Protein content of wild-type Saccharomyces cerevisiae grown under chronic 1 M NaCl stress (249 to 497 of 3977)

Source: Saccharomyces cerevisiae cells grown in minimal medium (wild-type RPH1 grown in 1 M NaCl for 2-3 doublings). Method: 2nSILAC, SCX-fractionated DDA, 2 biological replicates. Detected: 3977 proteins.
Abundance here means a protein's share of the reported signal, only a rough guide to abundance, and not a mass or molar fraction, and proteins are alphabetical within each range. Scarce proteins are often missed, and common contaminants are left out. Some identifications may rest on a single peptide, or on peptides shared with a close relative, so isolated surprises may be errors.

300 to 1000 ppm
  AAT2
  ABF2
  ABP1
  ADE16
  ADE17
  ADE3
  ALD4
  APE1
  ARB1
  ARC1
  ARG1
  ARO2
  ATG33
  ATP2
  BAT1
  BAT2
  BGL2
  CAM1
  CAR2
  CCT5
  CDC10
  CDC33
  CDC53
  CHC1
  CHO1
  CIT1
  CRN1
  CUB1
  DBP2
  DBP5
  DDI1
  DED81
  DEF1
  DLD3
  DUG1
  EBP2
  EFB1
  ELO2
  ENT5
  ERV25
  FAA4
  FRS2
  FUN12
  GAD1
  GAS1
  GCD11
  GCN20
  GCS1
  GCV2
  GCY1
  GDB1
  GDI1
  GFA1
  GGA2
  GIM4
  GIS2
  GLR1
  GLT1
  GPD2
  GPP2
  GSY2
  HAL5
  HCR1
  HEM15
  HHF1
  HHT1
  HIS1
  HMF1
  HSP31
  HSP78
  HTA1
  HTB2
  IDP1
  ISU1
  KAP123
  KAR2
  LAP2
  LHS1
  LYS2
  LYS20
  MBF1
  MCK1
  MCR1
  MDH3
  MES1
  MIS1
  MRH1
  MSB1
  NAB2
  NCE103
  NCL1
  NET1
  NEW1
  NIP1
  NNT1
  NOG1
  NPR3
  OM45
  OSH2
  PAN1
  PHO8
  PHO88
  PRP43
  PTK2
  PUS1
  PYC1
  RAS2
  RBG2
  REE1
  RNA1
  RPA190
  RPC40
  RPL14A
  RPL16A
  RPL24B
  RPL33A
  RPN9
  RPP2A
  RPS13
  RPS1A
  RPS23A
  RPS27B
  RPS28A
  RPT3
  RPT4
  RRP5
  RSC6
  RSM24
  RTN1
  RTN2
  SAC6
  SDH1
  SEC16
  SEC26
  SEC28
  SEC7
  SGT2
  SHM1
  SHP1
  SIS1
  SIS2
  SKI2
  SLA2
  SPE3
  SSE2
  SSZ1
  SUB1
  SUI2
  SUP35
  TCB3
  TCO89
  TDH1
  TDH2
  THR4
  TIF3
  TIF4631
  TOM1
  TOM70
  TPS1
  TRM1
  TRM8
  TRP3
  TSA1
  TUF1
  TY1A-DR3
  TYS1
  UGA1
  URA2
  URA5
  VAS1
  VMA10
  VMA5
  VMA8
  VPS1
  VRP1
  WTM1
  XRN1
  YDR341C
  YGL039W
  YGR054W
  YMR226C
  YNL247W
  YOL057W
  YSA1
  ZUO1

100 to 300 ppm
  ACB1
  ADO1
  ALT1
  ARA1
  ATP3
  BMH2
  BNA5
  BRX1
  CAJ1
  CBF5
  CDC11
  CPR6
  CPS1
  DPM1
  EDE1
  EGD2
  EHT1
  ERG20
  FSH1
  FUM1
  GGC1
  GLY1
  GVP36
  HIS4
  IDI1
  IGD1
  ILV1
  LSP1
  MAE1
  MAK5
  MGM101
  MYO5
  NTH1
  PMI40
  PNC1
  PRB1
  PRX1
  PTR2
  PUS7
  RIB3
  RPL9B
  RPT6
  SAN1
  SCJ1
  SLA1
  STF1
  STF2
  TAF14
  TGL1
  TKL2
  TMA64
  UTP14
  VRG4
  YDJ1
  YGP1
  YHB1
  YKR018C
  YLR257W
  YMR196W
  YNK1
  YOP1
  YOR283W
  YPR148C
  YRA1